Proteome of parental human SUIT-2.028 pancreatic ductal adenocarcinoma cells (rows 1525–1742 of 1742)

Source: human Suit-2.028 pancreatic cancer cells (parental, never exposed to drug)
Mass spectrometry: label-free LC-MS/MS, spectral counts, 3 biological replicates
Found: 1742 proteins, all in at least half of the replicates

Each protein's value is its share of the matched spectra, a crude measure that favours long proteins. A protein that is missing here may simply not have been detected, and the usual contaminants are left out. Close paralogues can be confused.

symbol	name	abundance (ppm)	seen in
POLR1F	DNA-directed RNA polymerase I subunit RPA43	110	2/3
VAV2	Guanine nucleotide exchange factor VAV2	110	2/3
CTSA	Lysosomal protective protein	110	2/3
PHF6	PHD finger protein 6	110	2/3
DCP1A	mRNA-decapping enzyme 1A	110	2/3
PSMG1	Proteasome assembly chaperone 1	110	2/3
TMEM30A	Cell cycle control protein 50A	110	2/3
PIH1D1	PIH1 domain-containing protein 1	110	2/3
LSM2	U6 snRNA-associated Sm-like protein LSm2	110	2/3
TUBA4A	Tubulin alpha-4A chain	110	2/3
SUB1	Activated RNA polymerase II transcriptional coactivator p15	110	2/3
LSM8	U6 snRNA-associated Sm-like protein LSm8	110	2/3
CDC27	Cell division cycle protein 27 homolog	110	2/3
UCHL3	Ubiquitin carboxyl-terminal hydrolase isozyme L3	110	2/3
MVP	Major vault protein	110	2/3
RBM27	RNA-binding protein 27	110	2/3
NCSTN	Nicastrin	110	2/3
SRSF11	Serine/arginine-rich splicing factor 11	110	2/3
PPP2R2A	Serine/threonine-protein phosphatase 2A 55 kDa regulatory subunit B alpha isoform	110	2/3
TBCD	Tubulin-specific chaperone D	110	2/3
PAPSS1	Bifunctional 3'-phosphoadenosine 5'-phosphosulfate synthase 1	110	2/3
NELFB	Negative elongation factor B	110	2/3
TXNRD2	Thioredoxin reductase 2, mitochondrial	110	2/3
PTPN12	Tyrosine-protein phosphatase non-receptor type 12	110	2/3
RAB31	Ras-related protein Rab-31	110	2/3
TMCO1	Calcium load-activated calcium channel	110	2/3
NXF1	Nuclear RNA export factor 1	91	2/3
DNAJC10	DnaJ homolog subfamily C member 10	91	2/3
TIMM13	Mitochondrial import inner membrane translocase subunit Tim13	91	2/3
CTBP1	C-terminal-binding protein 1	91	2/3
CNBP	CCHC-type zinc finger nucleic acid binding protein	91	2/3
VTA1	Vacuolar protein sorting-associated protein VTA1 homolog	91	2/3
DNAJC7	DnaJ homolog subfamily C member 7	91	2/3
GNE	Bifunctional UDP-N-acetylglucosamine 2-epimerase/N-acetylmannosamine kinase	91	2/3
BCCIP	BRCA2 and CDKN1A-interacting protein	91	2/3
THOC2	THO complex subunit 2	91	2/3
AIMP2	Aminoacyl tRNA synthase complex-interacting multifunctional protein 2	91	2/3
EIF4E	Eukaryotic translation initiation factor 4E	91	2/3
BAG2	BAG family molecular chaperone regulator 2	91	2/3
NDUFA10	NADH dehydrogenase [ubiquinone] 1 alpha subcomplex subunit 10, mitochondrial	91	2/3
NDUFS5	NADH dehydrogenase [ubiquinone] iron-sulfur protein 5	91	2/3
CRK	Adapter molecule crk	91	2/3
ATP6V1C1	V-type proton ATPase subunit C 1	91	2/3
PTPN1	Tyrosine-protein phosphatase non-receptor type 1	91	2/3
HNRNPH2	Heterogeneous nuclear ribonucleoprotein H2	91	2/3
AGK	Acylglycerol kinase, mitochondrial	91	2/3
AARS2	Alanine--tRNA ligase, mitochondrial	91	2/3
METAP2	Methionine aminopeptidase 2	91	2/3
OSGEP	tRNA N6-adenosine threonylcarbamoyltransferase	91	2/3
ARHGDIB	Rho GDP-dissociation inhibitor 2	91	2/3
MRPL40	Large ribosomal subunit protein mL40	91	2/3
ZNF326	DBIRD complex subunit ZNF326	91	2/3
GTF3C3	General transcription factor 3C polypeptide 3	91	2/3
CELF1	CUGBP Elav-like family member 1	91	2/3
PSMD14	26S proteasome non-ATPase regulatory subunit 14	91	2/3
S100A10	Protein S100-A10	91	2/3
HCCS	Holocytochrome c-type synthase	91	2/3
PITPNB	Phosphatidylinositol transfer protein beta isoform	91	2/3
DDX54	ATP-dependent RNA helicase DDX54	91	2/3
ADI1	Acireductone dioxygenase	91	2/3
FKBP10	Peptidyl-prolyl cis-trans isomerase FKBP10	91	2/3
SNAP29	Synaptosomal-associated protein 29	91	2/3
YKT6	Synaptobrevin homolog YKT6	91	2/3
PFDN6	Prefoldin subunit 6	91	2/3
EIF2B4	Translation initiation factor eIF2B subunit delta	89	2/3
NUP188	Nucleoporin NUP188	89	2/3
RAB1A	Ras-related protein Rab-1A	89	2/3
CEBPZ	CCAAT/enhancer-binding protein zeta	89	2/3
CBR3	Carbonyl reductase [NADPH] 3	89	2/3
PPP6C	Serine/threonine-protein phosphatase 6 catalytic subunit	89	2/3
TNKS1BP1	182 kDa tankyrase-1-binding protein	89	2/3
NCKAP1	Nck-associated protein 1	89	2/3
MYL6	Myosin light polypeptide 6	89	2/3
AKR7A2	Aflatoxin B1 aldehyde reductase member 2	89	2/3
UTP3	Something about silencing protein 10	89	2/3
DAZAP1	DAZ-associated protein 1	89	2/3
RPL18A	Large ribosomal subunit protein eL20	89	2/3
GNB1	Guanine nucleotide-binding protein G(I)/G(S)/G(T) subunit beta-1	89	2/3
SEPTIN10	Septin-10	89	2/3
FASTKD2	FAST kinase domain-containing protein 2, mitochondrial	89	2/3
NNMT	Nicotinamide N-methyltransferase	89	2/3
PNN	Pinin	89	2/3
PPIL3	Peptidyl-prolyl cis-trans isomerase-like 3	89	2/3
ZNF622	Cytoplasmic 60S subunit biogenesis factor ZNF622	89	2/3
AHCTF1	Protein ELYS	89	2/3
PRPF31	U4/U6 small nuclear ribonucleoprotein Prp31	89	2/3
TRMT1L	tRNA (guanine(27)-N(2))-dimethyltransferase	89	2/3
MAP1S	Microtubule-associated protein 1S	89	2/3
SCRIB	Protein scribble homolog	89	2/3
ECHDC1	Ethylmalonyl-CoA decarboxylase	89	2/3
AGL	Glycogen debranching enzyme	89	2/3
GNS	N-acetylglucosamine-6-sulfatase	89	2/3
LAMP1	Lysosome-associated membrane glycoprotein 1	89	2/3
GTF2F2	General transcription factor IIF subunit 2	89	2/3
EPCAM	Epithelial cell adhesion molecule	89	2/3
UROD	Uroporphyrinogen decarboxylase	89	3/3
RNPS1	RNA-binding protein with serine-rich domain 1	89	3/3
CUL5	Cullin-5	89	3/3
FAM107B	Protein FAM107B	89	3/3
SLCO4A1	Solute carrier organic anion transporter family member 4A1	89	3/3
EXOSC6	Exosome complex component MTR3	89	3/3
BRI3BP	BRI3-binding protein	89	3/3
ADAM9	Disintegrin and metalloproteinase domain-containing protein 9	89	3/3
SRSF7	Serine/arginine-rich splicing factor 7	89	3/3
CAV2	Caveolin-2	89	3/3
ANKFY1	Rabankyrin-5	89	3/3
KPNA3	Importin subunit alpha-4	89	3/3
NUP35	Nucleoporin NUP35	89	3/3
GATAD2A	Transcriptional repressor p66-alpha	89	3/3
DENND4C	DENN domain-containing protein 4C	89	3/3
NOL9	Polynucleotide 5'-hydroxyl-kinase NOL9	89	3/3
TRIP11	Thyroid receptor-interacting protein 11	89	3/3
DHCR24	Delta(24)-sterol reductase	89	3/3
SLC25A22	Mitochondrial glutamate carrier 1	89	3/3
PRXL2A	Peroxiredoxin-like 2A	89	3/3
AFG3L2	Mitochondrial inner membrane m-AAA protease component AFG3L2	89	3/3
RBM17	Splicing factor 45	89	3/3
PTMS	Parathymosin	89	3/3
ROCK2	Rho-associated protein kinase 2	89	3/3
NCAPH	Condensin complex subunit 2	89	3/3
EPS15L1	Epidermal growth factor receptor substrate 15-like 1	89	3/3
FOXL2	Forkhead box protein L2	89	3/3
USP10	Ubiquitin carboxyl-terminal hydrolase 10	89	3/3
NRBP1	Nuclear receptor-binding protein	89	3/3
PDCD5	Programmed cell death protein 5	89	3/3
NUDT4B/NUDT4	Diphosphoinositol polyphosphate phosphohydrolase NUDT4B	89	3/3
METAP1	Methionine aminopeptidase 1	89	3/3
PLP2	Proteolipid protein 2	89	3/3
HEBP2	Heme-binding protein 2	89	3/3
APPL1	DCC-interacting protein 13-alpha	89	3/3
WASHC5	WASH complex subunit 5	89	3/3
NT5C3A	Cytosolic 5'-nucleotidase 3A	87	2/3
PALS2	Protein PALS2	87	2/3
PANK4	4'-phosphopantetheine phosphatase	87	2/3
UBE2M	NEDD8-conjugating enzyme Ubc12	87	2/3
SH3GLB1	Endophilin-B1	87	2/3
MPST	3-mercaptopyruvate sulfurtransferase	87	2/3
GET4	Golgi to ER traffic protein 4 homolog	87	2/3
HLA-C	HLA class I histocompatibility antigen, C alpha chain	87	2/3
PIK3C2A	Phosphatidylinositol 4-phosphate 3-kinase C2 domain-containing subunit alpha	87	2/3
ATP2B1/ATP2B4/ATP2B3	Plasma membrane calcium-transporting ATPase 1	87	2/3
WASH6P	WAS protein family homolog 6	87	2/3
S100A4	Protein S100-A4	87	2/3
NUP160	Nuclear pore complex protein Nup160	73	2/3
PCYOX1	Prenylcysteine oxidase 1	73	2/3
SH3GLB2	Endophilin-B2	73	2/3
CARM1	Histone-arginine methyltransferase CARM1	73	2/3
DIDO1	Death-inducer obliterator 1	73	2/3
RIDA	2-iminobutanoate/2-iminopropanoate deaminase	73	2/3
CPNE1	Copine-1	73	2/3
LAS1L	Ribosomal biogenesis protein LAS1L	73	2/3
NUCB2	Nucleobindin-2	73	2/3
IFT25	Intraflagellar transport protein 25 homolog	73	2/3
UTP18	U3 small nucleolar RNA-associated protein 18 homolog	73	2/3
PDCD10	Programmed cell death protein 10	73	2/3
ABCF2	ATP-binding cassette sub-family F member 2	73	2/3
PDLIM5	PDZ and LIM domain protein 5	73	2/3
DHX29	ATP-dependent RNA helicase DHX29	73	2/3
NUCKS1	Nuclear ubiquitous casein and cyclin-dependent kinase substrate 1	73	2/3
UFM1	Ubiquitin-fold modifier 1	73	2/3
DUSP3	Dual specificity protein phosphatase 3	73	2/3
GNL1	Guanine nucleotide-binding protein-like 1	73	2/3
RTCA	RNA 3'-terminal phosphate cyclase	73	2/3
CHD1	Chromodomain-helicase-DNA-binding protein 1	73	2/3
NPC1	NPC intracellular cholesterol transporter 1	73	2/3
HARS2	Histidine--tRNA ligase, mitochondrial	73	2/3
ATP5PF	ATP synthase peripheral stalk subunit F6, mitochondrial	73	2/3
KPNA1	Importin subunit alpha-5	73	2/3
CSNK2B	Casein kinase II subunit beta	73	2/3
NUCB1	Nucleobindin-1	73	2/3
DNAJC3	DnaJ homolog subfamily C member 3	73	2/3
NAA25	N-alpha-acetyltransferase 25, NatB auxiliary subunit	73	2/3
STRN	Striatin	73	2/3
MYCBP2	E3 ubiquitin-protein ligase MYCBP2	73	2/3
DHRS3	Short-chain dehydrogenase/reductase 3	73	2/3
IVD	Isovaleryl-CoA dehydrogenase, mitochondrial	73	2/3
STX4	Syntaxin-4	73	2/3
AP3S1	AP-3 complex subunit sigma-1	73	2/3
SYMPK	Symplekin	73	2/3
DDRGK1	DDRGK domain-containing protein 1	73	2/3
SDF4	45 kDa calcium-binding protein	73	2/3
MRPL46	Large ribosomal subunit protein mL46	73	2/3
EMC1	ER membrane protein complex subunit 1	71	2/3
RANBP3	Ran-binding protein 3	71	2/3
POLD1	DNA polymerase delta catalytic subunit	71	2/3
CISD1	CDGSH iron-sulfur domain-containing protein 1	71	2/3
OXSM	3-oxoacyl-[acyl-carrier-protein] synthase, mitochondrial	71	2/3
ZRANB2	Zinc finger Ran-binding domain-containing protein 2	71	2/3
PPP1CB	Serine/threonine-protein phosphatase PP1-beta catalytic subunit	71	2/3
SELENOF	Selenoprotein F	71	2/3
ACSL4	Long-chain-fatty-acid--CoA ligase 4	71	2/3
RPF2	Ribosome production factor 2 homolog	71	2/3
ME1	NADP-dependent malic enzyme	71	2/3
RPS26	Small ribosomal subunit protein eS26	71	2/3
ACTR1B	Beta-centractin	71	2/3
MYH14	Myosin-14	71	2/3
DCUN1D1	DCN1-like protein 1	71	2/3
PPP1CA	Serine/threonine-protein phosphatase PP1-alpha catalytic subunit	71	2/3
IMPA1	Inositol monophosphatase 1	71	2/3
C11orf54	Ester hydrolase C11orf54	71	2/3
BIRC6	Dual E2 ubiquitin-conjugating enzyme/E3 ubiquitin-protein ligase BIRC6	71	2/3
SSR4	Translocon-associated protein subunit delta	71	2/3
NUDCD2	NudC domain-containing protein 2	71	2/3
SETD3	Actin-histidine N-methyltransferase	71	2/3
C8orf82	UPF0598 protein C8orf82	71	2/3
MPHOSPH8	M-phase phosphoprotein 8	71	2/3
MOGS	Mannosyl-oligosaccharide glucosidase	71	2/3
PELO	Protein pelota homolog	71	2/3
SPC25	Kinetochore protein Spc25	71	2/3
SHMT1	Serine hydroxymethyltransferase, cytosolic	71	2/3
CHMP4A	Charged multivesicular body protein 4a	71	2/3
MRPL15	Large ribosomal subunit protein uL15m	71	2/3
SEC61B	Protein transport protein Sec61 subunit beta	71	2/3
WDR4	tRNA (guanine-N(7)-)-methyltransferase non-catalytic subunit WDR4	71	2/3
AFDN	Afadin	71	2/3
PPP5C	Serine/threonine-protein phosphatase 5	71	2/3
ARHGEF2	Rho guanine nucleotide exchange factor 2	71	2/3
SNX2	Sorting nexin-2	71	2/3